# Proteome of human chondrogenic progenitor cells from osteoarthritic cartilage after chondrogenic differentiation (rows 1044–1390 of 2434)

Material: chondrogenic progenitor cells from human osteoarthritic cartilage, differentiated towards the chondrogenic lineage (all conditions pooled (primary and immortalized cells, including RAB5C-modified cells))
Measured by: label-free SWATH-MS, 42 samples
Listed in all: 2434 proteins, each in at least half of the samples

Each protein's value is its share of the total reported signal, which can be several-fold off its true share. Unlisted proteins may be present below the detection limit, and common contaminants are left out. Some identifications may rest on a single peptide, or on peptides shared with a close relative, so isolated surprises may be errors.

1044. ABCF1 [H0YGW7]; 120 ppm
1045. SCFD2 [Q8WU76]; 120 ppm
1046. TBR1 [Q16650]; 120 ppm
1047. TBL2 [E9PF19]; 120 ppm
1048. RAD23B [P54727]; 120 ppm
1049. LETM1 [O95202]; 120 ppm
1050. CAPNS1 [K7ELJ7]; 120 ppm
1051. MMP2 [P08253]; 120 ppm
1052. OPTN [Q96CV9]; 120 ppm
1053. DCTN1 [E7EX90]; 120 ppm
1054. IDH3B [A0A087WZN1]; 120 ppm
1055. AGK [Q53H12]; 120 ppm
1056. ASAH1 [E7EMM4]; 120 ppm
1057. EIF2B1 [F5H0D0]; 120 ppm
1058. SSR1 [E9PAL7]; 120 ppm
1059. DDX19A [I3L0H8]; 120 ppm
1060. TMCO1 [Q9UM00]; 120 ppm
1061. MROH1 [E9PHY8]; 120 ppm
1062. SMPD1 [G3V1E1]; 120 ppm
1063. ADK [P55263]; 120 ppm
1064. SUCLA2 [Q9P2R7]; 120 ppm
1065. GALK1 [P51570]; 120 ppm
1066. TNC [J3QSU6]; 110 ppm
1067. SNRPA1 [H0YKK0]; 110 ppm
1068. ELOB [I3L0M9]; 110 ppm
1069. CSNK2A1 [E7EU96]; 110 ppm
1070. GGH [Q92820]; 110 ppm
1071. SH3PXD2B [A1X283]; 110 ppm
1072. EOGT [Q5NDL2]; 110 ppm
1073. SRSF7 [C9JAB2]; 110 ppm
1074. SGSH [P51688]; 110 ppm
1075. CDH13 [P55290]; 110 ppm
1076. DIAPH1 [H9KV28]; 110 ppm
1077. SPR [P35270]; 110 ppm
1078. GSTM3 [P21266]; 110 ppm
1079. MOB1B [Q7L9L4]; 110 ppm
1080. HSDL2 [Q6YN16]; 110 ppm
1081. EML1 [F8W717]; 110 ppm
1082. TTC21B [Q7Z4L5]; 110 ppm
1083. HNRNPA0 [Q13151]; 110 ppm
1084. TRIM21 [P19474]; 110 ppm
1085. RAB6B [Q9NRW1]; 110 ppm
1086. RPS19 [P39019]; 110 ppm
1087. OLA1 [J3KQ32]; 110 ppm
1088. TUBB [P07437]; 110 ppm
1089. PRKACB [P22694]; 110 ppm
1090. RAB18 [Q9NP72]; 110 ppm
1091. ENO2 [P09104]; 110 ppm
1092. IVD [A0A0A0MT83]; 110 ppm
1093. ERLIN2 [E5RHW4]; 110 ppm
1094. HEATR5A [F5H619]; 110 ppm
1095. PTGES [O14684]; 110 ppm
1096. CYP27A1 [Q02318]; 110 ppm
1097. TPP1 [O14773]; 110 ppm
1098. BPNT1 [O95861]; 110 ppm
1099. EIF3G [K7ENA8]; 110 ppm
1100. GBA [A0A0G2JNZ5]; 110 ppm
1101. ABCD3 [P28288]; 110 ppm
1102. C1R [F5H2D0]; 110 ppm
1103. ACADM [Q5T4U5]; 110 ppm
1104. LPP [Q93052]; 110 ppm
1105. CTNND1 [C9JZR2]; 110 ppm
1106. DYNC1LI1 [Q9Y6G9]; 110 ppm
1107. ZPR1 [O75312]; 110 ppm
1108. GSR [P00390]; 110 ppm
1109. HACD3 [H3BS72]; 110 ppm
1110. SEC24D [O94855]; 110 ppm
1111. ARHGAP17 [Q68EM7]; 110 ppm
1112. GSDME [O60443]; 110 ppm
1113. MPC1 [Q5TI65]; 110 ppm
1114. DLST [P36957]; 110 ppm
1115. PSMD6 [Q15008]; 110 ppm
1116. PDCD6 [A0A024QZ42]; 110 ppm
1117. UTRN [P46939]; 110 ppm
1118. SERBP1 [Q8NC51]; 110 ppm
1119. DYNLRB2 [H3BQI1]; 110 ppm
1120. GMDS [O60547]; 110 ppm
1121. ADSS2 [P30520]; 100 ppm
1122. TOR1AIP1 [J3KN66]; 100 ppm
1123. RPL23A [P62750]; 100 ppm
1124. DNM1L [O00429]; 100 ppm
1125. ETF1 [B7Z7P8]; 100 ppm
1126. TCIRG1 [Q13488]; 100 ppm
1127. MT-ND2 [P03891]; 100 ppm
1128. ECHDC1 [Q9NTX5]; 100 ppm
1129. DCTN3 [O75935]; 100 ppm
1130. PSMA7 [O14818]; 100 ppm
1131. GCLM [P48507]; 100 ppm
1132. RPS17 [H0YN88]; 100 ppm
1133. DRG2 [A8MZF9]; 100 ppm
1134. PFKM [P08237]; 100 ppm
1135. ATP5PD [O75947]; 100 ppm
1136. SEPTIN10 [Q9P0V9]; 100 ppm
1137. LIMS1 [P48059]; 100 ppm
1138. ALAD [P13716]; 100 ppm
1139. PRPSAP2 [E7EPA1]; 100 ppm
1140. STAT6 [A0A1W2PNW1]; 100 ppm
1141. PRCP [P42785]; 100 ppm
1142. GSTM2 [P28161]; 100 ppm
1143. CTSC [P53634]; 100 ppm
1144. GSTK1 [Q9Y2Q3]; 100 ppm
1145. RNF213 [A0A0A0MTR7]; 100 ppm
1146. SRSF3 [P84103]; 100 ppm
1147. NCSTN [Q92542]; 100 ppm
1148. TOMM40 [K7EKG4]; 100 ppm
1149. GLG1 [Q92896]; 100 ppm
1150. HIBCH [Q6NVY1]; 100 ppm
1151. MTDH [E5RJU9]; 100 ppm
1152. IGFBP3 [H0Y5K2]; 100 ppm
1153. PSMA3 [P25788]; 99 ppm
1154. ACADSB [P45954]; 99 ppm
1155. SORD [H0YLA4]; 99 ppm
1156. MYH10 [P35580]; 99 ppm
1157. IFI35 [P80217]; 99 ppm
1158. PRKAR2B [P31323]; 98 ppm
1159. COPZ1 [F8W651]; 98 ppm
1160. SNX9 [Q9Y5X1]; 98 ppm
1161. GBF1 [Q92538]; 98 ppm
1162. AGFG1 [C9J2I0]; 98 ppm
1163. ADRM1 [Q16186]; 98 ppm
1164. FLII [Q13045]; 98 ppm
1165. VASP [P50552]; 98 ppm
1166. PIR [O00625]; 97 ppm
1167. TTLL12 [Q14166]; 97 ppm
1168. CNOT1 [A5YKK6]; 97 ppm
1169. SAMD9 [Q5K651]; 97 ppm
1170. XPO7 [E7ESC6]; 96 ppm
1171. RAB21 [Q9UL25]; 96 ppm
1172. NLN [Q9BYT8]; 96 ppm
1173. OCIAD1 [D6RIV2]; 96 ppm
1174. PSMD14 [O00487]; 95 ppm
1175. MRE11 [F8W7U8]; 95 ppm
1176. DNAJA2 [O60884]; 95 ppm
1177. EIF3B [P55884]; 95 ppm
1178. TMEM173 [J3QTB1]; 95 ppm
1179. OSBPL9 [Q96SU4]; 94 ppm
1180. ATP6V0D1 [R4GN72]; 94 ppm
1181. MACF1 [Q9UPN3]; 94 ppm
1182. SCP2 [P22307]; 94 ppm
1183. PPP2R5D [E9PFR3]; 93 ppm
1184. TJP1 [G3V1L9]; 93 ppm
1185. CLINT1 [Q14677]; 93 ppm
1186. SLC25A22 [E9PS95]; 92 ppm
1187. NFKB2 [Q00653]; 92 ppm
1188. PLA2G4A [P47712]; 92 ppm
1189. VKORC1L1 [Q8N0U8]; 92 ppm
1190. TAPBP [A2AB90]; 92 ppm
1191. PSME3 [K7ESG5]; 92 ppm
1192. RPLP1 [P05386]; 91 ppm
1193. PTPRG [P23470]; 91 ppm
1194. TUBB3 [Q13509]; 91 ppm
1195. PARVA [J3KNQ4]; 91 ppm
1196. RFTN1 [Q14699]; 90 ppm
1197. GRPEL1 [Q9HAV7]; 90 ppm
1198. ECH1 [Q13011]; 90 ppm
1199. TPD52L2 [A0A087WYR3]; 89 ppm
1200. ARMT1 [Q9H993]; 89 ppm
1201. PRKAA1 [Q13131]; 89 ppm
1202. STXBP3 [O00186]; 89 ppm
1203. SVIL [O95425]; 89 ppm
1204. HNRNPH3 [P31942]; 89 ppm
1205. H1-10 [Q92522]; 89 ppm
1206. AKAP12 [Q02952]; 88 ppm
1207. NAT10 [A0A087WV29]; 88 ppm
1208. GMFB [P60983]; 88 ppm
1209. RBM26 [A0A087X0H9]; 88 ppm
1210. HADH [E9PF18]; 88 ppm
1211. NPLOC4 [Q8TAT6]; 88 ppm
1212. GMPR2 [H0YNJ6]; 88 ppm
1213. SLC16A3 [O15427]; 88 ppm
1214. GRHPR [U3KQ56]; 88 ppm
1215. NME3 [Q13232]; 88 ppm
1216. AHCYL1 [O43865]; 88 ppm
1217. THUMPD1 [Q9NXG2]; 87 ppm
1218. BAG6 [A0A0G2JL47]; 87 ppm
1219. COPZ2 [Q9P299]; 87 ppm
1220. ROCK2 [O75116]; 87 ppm
1221. RPL36AL [Q969Q0]; 87 ppm
1222. RABGAP1 [Q9Y3P9]; 87 ppm
1223. FNTA [P49354]; 87 ppm
1224. ALDH16A1 [Q8IZ83]; 87 ppm
1225. TIAL1 [Q01085]; 87 ppm
1226. SF1 [Q15637]; 87 ppm
1227. ABCE1 [P61221]; 87 ppm
1228. PEA15 [Q15121]; 86 ppm
1229. S100A4 [P26447]; 86 ppm
1230. MME [P08473]; 86 ppm
1231. PRMT5 [O14744]; 86 ppm
1232. RHOT1 [Q8IXI2]; 85 ppm
1233. NUP205 [Q92621]; 85 ppm
1234. NAP1L4 [E9PS34]; 85 ppm
1235. DCXR [J3QS36]; 85 ppm
1236. NRBP1 [Q9UHY1]; 85 ppm
1237. IDUA [D6REB5]; 85 ppm
1238. CRYZ [Q08257]; 85 ppm
1239. FUS [H3BPE7]; 85 ppm
1240. RPRD1B [Q9NQG5]; 84 ppm
1241. ABCC3 [O15438]; 84 ppm
1242. ABHD10 [Q9NUJ1]; 84 ppm
1243. PYCARD [Q9ULZ3]; 84 ppm
1244. TES [Q9UGI8]; 84 ppm
1245. PPIF [P30405]; 84 ppm
1246. NUDT5 [A6NFX8]; 84 ppm
1247. PDCD10 [Q9BUL8]; 84 ppm
1248. MRPL19 [P49406]; 84 ppm
1249. PAIP1 [Q9H074]; 83 ppm
1250. WASH2P [Q6VEQ5]; 83 ppm
1251. TMEM126A [Q9H061]; 83 ppm
1252. CSPG4 [Q6UVK1]; 83 ppm
1253. SCRN1 [Q12765]; 83 ppm
1254. G3BP1 [Q13283]; 83 ppm
1255. CNRIP1 [Q96F85]; 83 ppm
1256. PAFAH1B3 [Q15102]; 83 ppm
1257. FKBP11 [Q9NYL4]; 82 ppm
1258. ACSF3 [Q4G176]; 82 ppm
1259. CCDC22 [O60826]; 82 ppm
1260. AP1M1 [E7ENJ6]; 82 ppm
1261. MAN2A1 [Q16706]; 82 ppm
1262. DHX29 [A0A087WYN9]; 82 ppm
1263. SF3A3 [Q12874]; 82 ppm
1264. ME1 [P48163]; 81 ppm
1265. BLVRB [P30043]; 81 ppm
1266. RBX1 [P62877]; 81 ppm
1267. GALM [Q96C23]; 81 ppm
1268. STIM2 [R4GN82]; 81 ppm
1269. TFRC [G3V0E5]; 81 ppm
1270. RPA1 [P27694]; 81 ppm
1271. POGLUT3 [Q7Z4H8]; 81 ppm
1272. PUS1 [G8JLB3]; 81 ppm
1273. E9PAM4 – PI3K/PI4K domain-containing protein; 81 ppm
1274. DNAJC3 [X6R9L0]; 80 ppm
1275. CRK [P46108]; 80 ppm
1276. DCN [P07585]; 80 ppm
1277. PPP2R2D [Q66LE6]; 80 ppm
1278. SUN2 [Q9UH99]; 80 ppm
1279. HCFC1 [A6NEM2]; 80 ppm
1280. PABPN1 [G3V4T2]; 80 ppm
1281. NPC2 [H0YIZ1]; 80 ppm
1282. GDI1 [P31150]; 80 ppm
1283. SLC30A7 [Q8NEW0]; 79 ppm
1284. IDE [P14735]; 79 ppm
1285. TMED1 [K7EQ63]; 79 ppm
1286. NDUFB10 [H3BV16]; 78 ppm
1287. CKAP5 [Q14008]; 78 ppm
1288. RBMX [H3BT71]; 78 ppm
1289. RBM39 [Q14498]; 78 ppm
1290. EMC2 [Q15006]; 78 ppm
1291. CDC42BPB [Q9Y5S2]; 78 ppm
1292. ABAT [H3BRN4]; 77 ppm
1293. MRPL44 [Q9H9J2]; 77 ppm
1294. GMPS [P49915]; 77 ppm
1295. FGF2 [A0A0A0MQV6]; 77 ppm
1296. CZIB [Q9NWV4]; 77 ppm
1297. MAOB [P27338]; 76 ppm
1298. AHSA1 [O95433]; 76 ppm
1299. SIRT3 [E9PM75]; 76 ppm
1300. PLBD2 [Q8NHP8]; 76 ppm
1301. PLEKHO2 [Q8TD55]; 76 ppm
1302. AIDA [Q96BJ3]; 76 ppm
1303. SLC44A1 [Q8WWI5]; 76 ppm
1304. CLPTM1L [G5E9Z2]; 76 ppm
1305. SIRPB1 [Q5TFQ8]; 76 ppm
1306. ARPC5L [Q9BPX5]; 75 ppm
1307. HMGB2 [P26583]; 74 ppm
1308. GFUS [Q13630]; 74 ppm
1309. SNRNP70 [P08621]; 74 ppm
1310. COX6C [P09669]; 74 ppm
1311. CCDC47 [Q96A33]; 74 ppm
1312. DNAJA1 [P31689]; 74 ppm
1313. SNRPD2 [P62316]; 74 ppm
1314. NUP93 [H3BVG0]; 74 ppm
1315. ATAD1 [Q8NBU5]; 73 ppm
1316. BUB3 [J3QT28]; 73 ppm
1317. FARP1 [C9JME2]; 73 ppm
1318. PPP1R12A [O14974]; 73 ppm
1319. DEK [P35659]; 73 ppm
1320. PDGFRB [P09619]; 73 ppm
1321. SCCPDH [Q8NBX0]; 73 ppm
1322. DDRGK1 [Q96HY6]; 73 ppm
1323. GNB4 [Q9HAV0]; 73 ppm
1324. SKIC3 [Q6PGP7]; 72 ppm
1325. VTI1B [Q9UEU0]; 72 ppm
1326. PPA1 [Q15181]; 72 ppm
1327. ATP13A1 [Q9HD20]; 72 ppm
1328. PURA [Q00577]; 72 ppm
1329. DPP4 [P27487]; 72 ppm
1330. WASHC5 [Q12768]; 71 ppm
1331. TUBA4A [P68366]; 71 ppm
1332. EIF4H [Q15056]; 71 ppm
1333. SNX3 [O60493]; 71 ppm
1334. MFF [H7C433]; 71 ppm
1335. ABCF3 [Q9NUQ8]; 71 ppm
1336. SNRPB2 [P08579]; 70 ppm
1337. PTPN1 [B4DSN5]; 70 ppm
1338. MAGED2 [Q9UNF1]; 70 ppm
1339. NCDN [Q9UBB6]; 70 ppm
1340. AIMP2 [Q13155]; 70 ppm
1341. GBP2 [P32456]; 70 ppm
1342. EXOC4 [Q96A65]; 70 ppm
1343. CTSS [U3KPS4]; 70 ppm
1344. DTYMK [P23919]; 69 ppm
1345. ARHGAP35 [Q9NRY4]; 69 ppm
1346. PPT1 [Q5T0S4]; 69 ppm
1347. NLRX1 [Q86UT6]; 69 ppm
1348. UBAP2L [Q14157]; 69 ppm
1349. DPYD [Q12882]; 69 ppm
1350. STIM1 [G0XQ39]; 69 ppm
1351. TBC1D13 [Q9NVG8]; 69 ppm
1352. PPFIBP1 [Q86W92]; 69 ppm
1353. DDAH2 [O95865]; 69 ppm
1354. EIF3E [P60228]; 69 ppm
1355. PYGL [P06737]; 69 ppm
1356. TRIOBP [Q9H2D6]; 69 ppm
1357. PRKACA [P17612]; 68 ppm
1358. MMP14 [P50281]; 68 ppm
1359. ENDOG [Q14249]; 68 ppm
1360. ANKFY1 [Q9P2R3]; 68 ppm
1361. UNC93B1 [Q9H1C4]; 68 ppm
1362. TM9SF4 [A0A0C4DFM1]; 68 ppm
1363. PTRH2 [J3KQ48]; 68 ppm
1364. ARPC5 [O15511]; 67 ppm
1365. ATG3 [Q9NT62]; 67 ppm
1366. PPP1CB [P62140]; 67 ppm
1367. SRC [P12931]; 67 ppm
1368. NOP56 [O00567]; 67 ppm
1369. SPTLC1 [O15269]; 67 ppm
1370. CYC1 [P08574]; 67 ppm
1371. EDC4 [Q6P2E9]; 67 ppm
1372. SNX5 [Q9Y5X3]; 67 ppm
1373. PPM1A [P35813]; 67 ppm
1374. HNRNPUL2 [Q1KMD3]; 67 ppm
1375. PPME1 [Q9Y570]; 67 ppm
1376. FAP [B4DLR2]; 67 ppm
1377. MRPS28 [Q9Y2Q9]; 67 ppm
1378. FAM98A [E9PH82]; 66 ppm
1379. TLN2 [Q9Y4G6]; 66 ppm
1380. RIN1 [Q13671]; 66 ppm
1381. VPS13C [Q709C8]; 66 ppm
1382. MCCC1 [F5GYT8]; 66 ppm
1383. APPL2 [Q8NEU8]; 66 ppm
1384. VPS4B [O75351]; 66 ppm
1385. GCLC [P48506]; 66 ppm
1386. NT5DC2 [Q9H857]; 66 ppm
1387. MMUT [P22033]; 66 ppm
1388. NDUFS5 [O43920]; 66 ppm
1389. PEF1 [Q9UBV8]; 66 ppm
1390. RNGTT [O60942]; 66 ppm